**Sus scrofa Ankyrin 1 (ANK1)**

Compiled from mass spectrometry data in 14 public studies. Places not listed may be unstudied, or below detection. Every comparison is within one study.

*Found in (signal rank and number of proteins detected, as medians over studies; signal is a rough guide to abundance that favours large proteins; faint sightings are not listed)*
right atrium | no. 540 of 5200 (1 study)
lung | no. 420 of 2800 (2 studies, 330 to 510)
endometrium | no. 700 of 5100 (1 study)
lung | no. 800 of 4200 (2 studies, 660 to 940)
right ventricle | no. 1000 of 5000 (1 study)
left ventricle | no. 1100 of 5000 (1 study)
left atrium | no. 1300 of 5200 (1 study)
blood plasma | no. 600 of 1000 (1 study)
lung upper lobe | no. 1100 of 2900 (1 study)
peripheral blood mononuclear cells | no. 1200 of 2800 (1 study)
lung lower lobe | no. 1300 of 3200 (1 study)
cerebral cortex | no. 1500 of 4600 (1 study)
longissimus dorsi muscle | no. 1700 of 5100 (1 study)
caudate nucleus | no. 1900 of 5100 (1 study)
skeletal muscle | no. 1700 of 3000 (1 study)
heart left ventricle | no. 2300 of 3500 (1 study)
pancreas | no. 4400 of 6900 (1 study)

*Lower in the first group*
lung biopsies of anaesthetised Yorkshire pigs; endpoint after lavage and harmful ventilation vs before injury: 3.3-fold (n=2)
skeletal muscle (tibialis cranialis) of 3.5-month-old pigs; Duchenne muscular dystrophy model (DMD exon 52 deletion) vs wild type: 2-fold (n=3)